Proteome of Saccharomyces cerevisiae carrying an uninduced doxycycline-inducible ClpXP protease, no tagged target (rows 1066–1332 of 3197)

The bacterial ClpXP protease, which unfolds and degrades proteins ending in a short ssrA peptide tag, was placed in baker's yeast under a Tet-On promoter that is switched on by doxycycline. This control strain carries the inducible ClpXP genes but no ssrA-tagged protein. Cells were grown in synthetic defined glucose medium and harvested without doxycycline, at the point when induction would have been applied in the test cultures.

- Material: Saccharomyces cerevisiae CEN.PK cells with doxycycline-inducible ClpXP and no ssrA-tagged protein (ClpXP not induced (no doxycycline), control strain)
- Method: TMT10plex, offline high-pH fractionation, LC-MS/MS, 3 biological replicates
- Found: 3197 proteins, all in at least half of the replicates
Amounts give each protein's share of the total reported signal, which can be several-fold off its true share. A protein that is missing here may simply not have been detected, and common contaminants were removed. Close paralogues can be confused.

Gene name	Accession	Description	Share (%)	Seen in
YNL320W	P42840	Uncharacterized membrane protein YNL320W	0.021	3/3
BRR2	P32639	Pre-mRNA-splicing helicase BRR2	0.021	3/3
TOP1	P04786	DNA topoisomerase 1	0.021	3/3
RPL24A	P04449	Large ribosomal subunit protein eL24A	0.021	3/3
YPT7	P32939	Ypt/Rab-type GTPase YPT7	0.021	3/3
EDC3	P39998	Enhancer of mRNA-decapping protein 3	0.021	3/3
DPH5	P32469	Diphthine methyl ester synthase	0.021	3/3
OXA1	P39952	Mitochondrial inner membrane protein OXA1	0.021	3/3
BRX1	Q08235	Ribosome biogenesis protein BRX1	0.021	3/3
UTP9	P38882	U3 small nucleolar RNA-associated protein 9	0.021	3/3
TRS33	Q99394	Trafficking protein particle complex subunit 33	0.021	3/3
TCD1	P38756	tRNA threonylcarbamoyladenosine dehydratase 1	0.021	3/3
TMA16	Q08687	Translation machinery-associated protein 16	0.021	3/3
PAM18	Q07914	Mitochondrial import inner membrane translocase subunit TIM14	0.021	3/3
RPN1	P38764	26S proteasome regulatory subunit RPN1	0.021	3/3
OST3	P48439	Dolichyl-diphosphooligosaccharide--protein glycosyltransferase subunit 3	0.021	3/3
MRPL16	P38064	Large ribosomal subunit protein uL16m	0.021	3/3
DIC1	Q06143	Mitochondrial dicarboxylate transporter	0.021	3/3
TMA46	Q12000	Translation machinery-associated protein 46	0.021	3/3
RCF2	P53721	Respiratory supercomplex factor 2, mitochondrial	0.021	3/3
BUD2	P33314	Inhibitory regulator protein BUD2/CLA2	0.02	3/3
SCW4	P53334	Probable family 17 glucosidase SCW4	0.02	3/3
GCN2	P15442	eIF-2-alpha kinase GCN2	0.02	3/3
NAM7	P30771	ATP-dependent helicase NAM7	0.02	3/3
IMG1	P25626	Large ribosomal subunit protein bL19m	0.02	3/3
MRPL25	P23369	Large ribosomal subunit protein mL59	0.02	3/3
PRO3	P32263	Pyrroline-5-carboxylate reductase	0.02	3/3
VMA22	P38784	Vacuolar ATPase assembly protein VMA22	0.02	3/3
RRS1	Q08746	Regulator of ribosome biosynthesis	0.02	3/3
PHO86	P46956	Inorganic phosphate transporter PHO86	0.02	3/3
CSE1	P33307	Importin alpha re-exporter	0.02	3/3
RTT107	P38850	Regulator of Ty1 transposition protein 107	0.02	3/3
SVF1	Q05515	Ceramide-binding protein SVF1	0.02	3/3
DEG1	P31115	tRNA pseudouridine(38/39) synthase	0.02	3/3
BGL2	P15703	Glucan 1,3-beta-glucosidase	0.02	3/3
SPC3	Q12133	Signal peptidase complex subunit 3	0.02	3/3
ATP2	P00830	ATP synthase subunit beta, mitochondrial	0.02	3/3
AMS1	P22855	Alpha-mannosidase	0.02	3/3
PXR1	P53335	Protein PXR1	0.02	3/3
TSA1	P34760	Peroxiredoxin TSA1	0.02	3/3
AIM41	Q12032	Altered inheritance of mitochondria protein 41, mitochondrial	0.02	3/3
SDH2	P21801	Succinate dehydrogenase [ubiquinone] iron-sulfur subunit, mitochondrial	0.02	3/3
HSP26	P15992	Heat shock protein 26	0.02	3/3
KEL3	Q08979	Kelch repeat-containing protein 3	0.02	3/3
HEM2	P05373	Delta-aminolevulinic acid dehydratase	0.02	3/3
YJL049W	P47048	Uncharacterized protein YJL049W	0.02	3/3
ERG28	P40030	Ergosterol biosynthetic protein 28	0.02	3/3
REH1	Q06709	Cytoplasmic 60S subunit biogenesis factor REH1	0.02	3/3
RIC1	P40395	Guanine nucleotide exchange factor subunit RIC1	0.02	3/3
IOC2	Q12072	ISWI one complex protein 2	0.02	3/3
TIM50	Q02776	Mitochondrial import inner membrane translocase subunit TIM50	0.02	3/3
STE4	P18851	Guanine nucleotide-binding protein subunit beta	0.02	2/3
NEO1	P40527	Phospholipid-transporting ATPase NEO1	0.02	3/3
PUP2	P32379	Proteasome subunit alpha type-5	0.02	3/3
BUD27	P43573	Bud site selection protein 27	0.02	3/3
RNQ1	P25367	[PIN+] prion protein RNQ1	0.02	3/3
PEX3	P28795	Peroxisomal biogenesis factor 3	0.02	3/3
DCP2	P53550	m7GpppN-mRNA hydrolase	0.019	3/3
PEP3	P27801	Vacuolar membrane protein PEP3	0.019	3/3
VPS27	P40343	Vacuolar protein sorting-associated protein 27	0.019	3/3
YJU3	P28321	Monoglyceride lipase	0.019	3/3
IVY1	Q04934	Protein IVY1	0.019	3/3
SDT1	P53078	Suppressor of disruption of TFIIS	0.019	3/3
YKL100C	P34248	Probable intramembrane protease YKL100C	0.019	3/3
FET3	P38993	Iron transport multicopper oxidase FET3	0.019	3/3
SCW10	Q04951	Probable family 17 glucosidase SCW10	0.019	3/3
DCS1	Q06151	m7GpppX diphosphatase	0.019	3/3
YCR090C	P25654	UPF0587 protein YCR090C	0.019	3/3
VPS54	Q12071	Vacuolar protein sorting-associated protein 54	0.019	3/3
UBP6	P43593	Ubiquitin carboxyl-terminal hydrolase 6	0.019	3/3
BNA3	P47039	Probable kynurenine--oxoglutarate transaminase BNA3	0.019	3/3
BUD3	P25558	Bud site selection protein 3	0.019	3/3
EMI2	Q04409	Putative glucokinase-2	0.019	3/3
PIP2	P52960	Peroxisome proliferation transcriptional regulator	0.019	3/3
SMC4	Q12267	Structural maintenance of chromosomes protein 4	0.019	3/3
SDA1	P53313	Protein SDA1	0.019	3/3
YPT31	P38555	GTP-binding protein YPT31/YPT8	0.019	3/3
CDC37	P06101	Hsp90 co-chaperone Cdc37	0.019	3/3
SPB4	P25808	ATP-dependent rRNA helicase SPB4	0.019	3/3
NOB1	Q08444	20S-pre-rRNA D-site endonuclease NOB1	0.019	3/3
TFA2	P36145	Transcription initiation factor IIE subunit beta	0.019	3/3
PDX1	P16451	Pyruvate dehydrogenase complex protein X component, mitochondrial	0.019	3/3
SFB2	P53953	SED5-binding protein 2	0.019	3/3
MDL2	P33311	ATP-dependent permease MDL2, mitochondrial	0.019	3/3
OMS1	Q06668	Methyltransferase OMS1, mitochondrial	0.019	3/3
YER010C	P40011	4-hydroxy-4-methyl-2-oxoglutarate aldolase	0.019	3/3
QRI1	P43123	UDP-N-acetylglucosamine pyrophosphorylase	0.019	3/3
LAP2	Q10740	Leucine aminopeptidase 2	0.019	3/3
JIP5	Q06214	WD repeat-containing protein JIP5	0.019	3/3
TNA1	P53322	High-affinity nicotinic acid transporter	0.019	3/3
DUN1	P39009	DNA damage response protein kinase DUN1	0.019	3/3
UBX4	P54730	UBX domain-containing protein 4	0.019	3/3
GUP1	P53154	Membrane-bound O-acyltransferase GUP1	0.019	3/3
GLO2	Q05584	Hydroxyacylglutathione hydrolase, cytoplasmic isozyme	0.019	3/3
EHT1	P38295	Medium-chain fatty acid ethyl ester synthase/esterase 2	0.019	3/3
MAK11	P20484	Protein MAK11	0.019	3/3
RAP1	P11938	DNA-binding protein RAP1	0.019	3/3
MRPS17	Q03246	Small ribosomal subunit protein uS17m	0.019	3/3
UBX3	Q12229	UBX domain-containing protein 3	0.019	3/3
RSC9	Q03124	Chromatin structure-remodeling complex subunit RSC9	0.019	3/3
TAO3	P40468	Cell morphogenesis protein PAG1	0.019	3/3
RSM28	Q03430	Small ribosomal subunit protein mS46	0.019	3/3
ALG11	P53954	GDP-Man:Man(3)GlcNAc(2)-PP-Dol alpha-1,2-mannosyltransferase	0.019	3/3
GCS1	P35197	ADP-ribosylation factor GTPase-activating protein GCS1	0.019	3/3
APN1	P22936	Apurinic-apyrimidinic endonuclease 1	0.019	3/3
DPL1	Q05567	Sphingosine-1-phosphate lyase	0.019	3/3
ADK1	P07170	Adenylate kinase	0.018	3/3
NTH1	P32356	Cytosolic neutral trehalase	0.018	3/3
RAD27	P26793	Flap endonuclease 1	0.018	3/3
GUK1	P15454	Guanylate kinase	0.018	3/3
AAH1	P53909	Adenine deaminase	0.018	3/3
RKR1	Q04781	E3 ubiquitin-protein ligase listerin	0.018	3/3
TFG1	P41895	Transcription initiation factor IIF subunit alpha	0.018	3/3
DRE2	P36152	Fe-S cluster assembly protein DRE2	0.018	3/3
GLY1	P37303	Low specificity L-threonine aldolase	0.018	3/3
ABD1	P32783	mRNA cap guanine-N(7) methyltransferase	0.018	3/3
MYO5	Q04439	Myosin-5	0.018	3/3
SPA2	P23201	Protein SPA2	0.018	3/3
APE4	P38821	Aspartyl aminopeptidase 4	0.018	3/3
YML082W	Q04533	Putative cystathionine gamma-synthase YML082W	0.018	3/3
YCS4	Q06156	Condensin complex subunit 1	0.018	3/3
SRO7	Q12038	Lethal(2) giant larvae protein homolog SRO7	0.018	3/3
NDI1	P32340	Rotenone-insensitive NADH-ubiquinone oxidoreductase, mitochondrial	0.018	3/3
SRP1	Q02821	Importin subunit alpha	0.018	3/3
PHO91	P27514	Low-affinity phosphate transporter PHO91	0.018	3/3
VAC8	P39968	Vacuolar protein 8	0.018	3/3
SEC6	P32844	Exocyst complex component SEC6	0.018	3/3
YMR178W	Q03219	Uncharacterized protein YMR178W	0.018	3/3
RKM4	Q12504	Ribosomal lysine N-methyltransferase 4	0.018	3/3
DLD1	P32891	D-lactate dehydrogenase [cytochrome] 1, mitochondrial	0.018	3/3
MRP17	P28778	Small ribosomal subunit protein bS6m	0.018	3/3
ERG5	P54781	C-22 sterol desaturase ERG5	0.018	3/3
NHP10	Q03435	Non-histone protein 10	0.018	3/3
CDC3	P32457	Cell division control protein 3	0.018	3/3
UTP7	P40055	U3 small nucleolar RNA-associated protein 7	0.018	3/3
EMC1	P25574	ER membrane protein complex subunit 1	0.018	3/3
SUR7	P54003	Protein SUR7	0.018	3/3
YPL150W	Q12152	Putative serine/threonine-protein kinase YPL150W	0.018	3/3
SEC17	P32602	Alpha-soluble NSF attachment protein	0.018	3/3
KRE33	P53914	RNA cytidine acetyltransferase	0.018	3/3
NUP159	P40477	Nucleoporin NUP159	0.018	3/3
LNP1	P38878	Endoplasmic reticulum junction formation protein lunapark	0.018	3/3
ROX3	P25046	Mediator of RNA polymerase II transcription subunit 19	0.018	3/3
FRS1	P15624	Phenylalanine--tRNA ligase beta subunit	0.018	3/3
NCP1	P16603	NADPH--cytochrome P450 reductase	0.018	3/3
PRP42	Q03776	U1 small nuclear ribonucleoprotein component PRP42	0.018	3/3
DRS2	P39524	Phospholipid-transporting ATPase DRS2	0.018	3/3
LSM7	P53905	LSM complex subunit LSM7	0.018	3/3
MRPS18	P42847	Small ribosomal subunit protein uS11m	0.018	3/3
RTG2	P32608	Retrograde regulation protein 2	0.018	3/3
SUL2	Q12325	Sulfate permease 2	0.018	3/3
PRP39	P39682	Pre-mRNA-processing factor 39	0.018	3/3
TRM2	P33753	tRNA (uracil(54)-C(5))-methyltransferase	0.018	3/3
MAG1	P22134	DNA-3-methyladenine glycosylase	0.018	3/3
GDE1	Q02979	Glycerophosphocholine phosphodiesterase GDE1	0.017	3/3
SSA4	P22202	Heat shock protein SSA4	0.017	3/3
PCS60	P38137	Oxalate--CoA ligase	0.017	3/3
RIX7	Q07844	Ribosome biogenesis ATPase RIX7	0.017	3/3
LAG1	P38703	Ceramide synthase LAG1	0.017	2/3
DNF2	Q12675	Phospholipid-transporting ATPase DNF2	0.017	3/3
YNL050C	P53952	Uncharacterized protein YNL050C	0.017	2/3
EPS1	P40557	ER-retained PMA1-suppressing protein 1	0.017	3/3
TOM71	P38825	Protein TOM71	0.017	3/3
MYO1	P08964	Myosin-1	0.017	3/3
OPI3	P05375	Phosphatidyl-N-methylethanolamine N-methyltransferase	0.017	3/3
ASG1	P40467	Activator of stress genes 1	0.017	3/3
PRP6	P19735	Pre-mRNA-splicing factor 6	0.017	3/3
UFD2	P54860	E4 ubiquitin-protein ligase UFD2	0.017	3/3
ERJ5	P43613	ER-localized J domain-containing protein 5	0.017	3/3
MET13	P53128	Methylenetetrahydrofolate reductase 2	0.017	3/3
GCN20	P43535	Protein GCN20	0.017	3/3
TIM9	O74700	Mitochondrial import inner membrane translocase subunit TIM9	0.017	3/3
LEM3	P42838	Phospholipid-transporting ATPase accessory subunit LEM3	0.017	3/3
NVJ2	Q06833	Nucleus-vacuole junction protein 2	0.017	3/3
HXT2	P23585	High-affinity glucose transporter HXT2	0.017	3/3
ALE1	Q08548	Lysophospholipid acyltransferase	0.017	3/3
UBA4	P38820	Adenylyltransferase and sulfurtransferase UBA4	0.017	3/3
MRP21	P38175	Small ribosomal subunit protein bS21m	0.017	3/3
INO80	P53115	Chromatin-remodeling ATPase INO80	0.017	3/3
BNI1	P41832	Protein BNI1	0.017	3/3
HSM3	P38348	DNA mismatch repair protein HSM3	0.017	3/3
ARG3	P05150	Ornithine carbamoyltransferase	0.017	3/3
SXM1	Q04175	Importin beta SMX1	0.017	3/3
CDC50	P25656	Phospholipid-transporting ATPase accessory subunit CDC50	0.017	3/3
RMD9	P53140	RNA-binding protein RMD9, mitochondrial	0.017	3/3
PSP2	P50109	Protein PSP2	0.017	3/3
ELO1	P39540	Fatty acid elongase 1	0.017	2/3
BIO2	P32451	Biotin synthase, mitochondrial	0.017	3/3
KES1	P35844	Oxysterol-binding protein homolog 4	0.017	3/3
NMT1	P14743	Glycylpeptide N-tetradecanoyltransferase	0.017	3/3
VPS75	P53853	Vacuolar protein sorting-associated protein 75	0.017	3/3
LIA1	P47120	Deoxyhypusine hydroxylase	0.017	3/3
SET2	P46995	Histone-lysine N-methyltransferase, H3 lysine-36 specific	0.017	3/3
MCP2	Q06567	ABC1 family protein MCP2	0.017	3/3
UBA2	P52488	Ubiquitin-activating enzyme E1-like	0.017	3/3
FOL2	P51601	GTP cyclohydrolase 1	0.017	3/3
GTR1	Q00582	GTP-binding protein GTR1	0.017	3/3
SUA7	P29055	Transcription initiation factor IIB	0.017	3/3
GLE2	P40066	mRNA export factor GLE2	0.017	3/3
MSH6	Q03834	DNA mismatch repair protein MSH6	0.017	3/3
AIM18	P38884	Altered inheritance of mitochondria protein 18, mitochondrial	0.017	2/3
SCC4	P40090	MAU2 chromatid cohesion factor homolog	0.017	3/3
SIN4	P32259	Mediator of RNA polymerase II transcription subunit 16	0.017	3/3
YKT6	P36015	Synaptobrevin homolog YKT6	0.016	3/3
RRP36	Q12481	rRNA biogenesis protein RRP36	0.016	3/3
ADE16	P54113	Bifunctional purine biosynthesis protein ADE16	0.016	3/3
CFT2	Q12102	Cleavage factor two protein 2	0.016	3/3
MRPL40	P36534	Large ribosomal subunit protein uL24m	0.016	3/3
COX7	P10174	Cytochrome c oxidase subunit 7, mitochondrial	0.016	3/3
MRPL28	P36527	Large ribosomal subunit protein mL40	0.016	3/3
TOS1	P38288	Probable circularly permuted 1,3-beta-glucanase TOS1	0.016	3/3
PAP2	P53632	Poly(A) RNA polymerase protein 2	0.016	3/3
RIA1	P53893	Ribosome assembly protein 1	0.016	3/3
REI1	P38344	Cytoplasmic 60S subunit biogenesis factor REI1	0.016	3/3
YML018C	Q03730	Uncharacterized vacuolar membrane protein YML018C	0.016	3/3
PRP19	P32523	Pre-mRNA-processing factor 19	0.016	3/3
ULP1	Q02724	Ubiquitin-like-specific protease 1	0.016	3/3
MXR1	P40029	Peptide methionine sulfoxide reductase	0.016	3/3
SFM1	Q12314	Protein arginine N-methyltransferase SFM1	0.016	3/3
AFG3	P39925	Mitochondrial inner membrane m-AAA protease component YTA10	0.016	3/3
MMS1	Q06211	E3 ubiquitin-protein ligase linker protein MMS1	0.016	3/3
PGA2	P53903	Processing of GAS1 and ALP protein 2	0.016	3/3
QNS1	P38795	Glutamine-dependent NAD(+) synthetase	0.016	3/3
PST1	Q12355	Cell wall mannoprotein PST1	0.016	3/3
HTZ1	Q12692	Histone H2A.Z	0.016	3/3
MNN5	P46982	Alpha-1,2-mannosyltransferase MNN5	0.016	3/3
SEC23	P15303	Protein transport protein SEC23	0.016	3/3
IST2	P38250	Increased sodium tolerance protein 2	0.016	3/3
HAL9	Q12180	Halotolerance protein 9	0.016	3/3
SRP101	P32916	Signal recognition particle receptor subunit alpha homolog	0.016	3/3
RLP24	Q07915	Ribosome biogenesis protein RLP24	0.016	3/3
MYO3	P36006	Myosin-3	0.016	3/3
MSH1	P25846	DNA mismatch repair protein MSH1, mitochondrial	0.016	3/3
HAL5	P38970	Serine/threonine-protein kinase HAL5	0.016	3/3
POM152	P39685	Nucleoporin POM152	0.016	3/3
XKS1	P42826	Xylulose kinase	0.016	3/3
MDL1	P33310	ATP-dependent permease MDL1, mitochondrial	0.016	3/3
NOT5	Q12514	General negative regulator of transcription subunit 5	0.016	3/3
CDC8	P00572	Thymidylate kinase	0.016	3/3
RRT14	P40470	Regulator of rDNA transcription protein 14	0.016	3/3
EMA19	Q12155	Efficient mitochondria targeting-associated protein 19	0.016	3/3
POM33	Q12164	Pore membrane protein of 33 kDa	0.016	3/3
BMH2	P34730	Protein BMH2	0.016	3/3
TYW3	P53177	tRNA wybutosine-synthesizing protein 3	0.016	3/3
TFC3	P34111	Transcription factor tau 138 kDa subunit	0.016	3/3
AKR1	P39010	Palmitoyltransferase AKR1	0.016	3/3
FOL1	P53848	Folic acid synthesis protein FOL1	0.016	3/3
FAT1	P38225	Very long-chain fatty acid transport protein	0.016	3/3
FRE1	P32791	Ferric/cupric reductase transmembrane component 1	0.016	3/3
FRA1	Q07825	Putative Xaa-Pro aminopeptidase FRA1	0.016	3/3
PSG1	P36081	PMA1 stabilization in the Golgi protein 1	0.016	3/3
HEM14	P40012	Protoporphyrinogen oxidase	0.015	3/3
SGT1	Q08446	Protein SGT1	0.015	3/3
VPS74	Q06385	Vacuolar protein sorting-associated protein 74	0.015	3/3
GEF1	P37020	Anion/proton exchange transporter GEF1	0.015	3/3
PRI2	P20457	DNA primase large subunit	0.015	3/3
YLR287C	Q05881	Uncharacterized protein YLR287C	0.015	3/3
SAM2	P19358	S-adenosylmethionine synthase 2	0.015	3/3
YPT6	Q99260	GTP-binding protein YPT6	0.015	3/3
FCY2	P17064	Purine-cytosine permease FCY2	0.015	3/3
MLP1	Q02455	Protein MLP1	0.015	3/3
OSH7	P38755	Oxysterol-binding protein homolog 7	0.015	3/3
COA6	Q3E846	Cytochrome c oxidase assembly factor 6	0.015	3/3
VHT1	P53241	Vitamin H transporter	0.015	3/3
IES1	P43579	Ino eighty subunit 1	0.015	3/3
SPT7	P35177	SAGA complex subunit SPT7	0.015	3/3
PYC1	P11154	Pyruvate carboxylase 1	0.015	3/3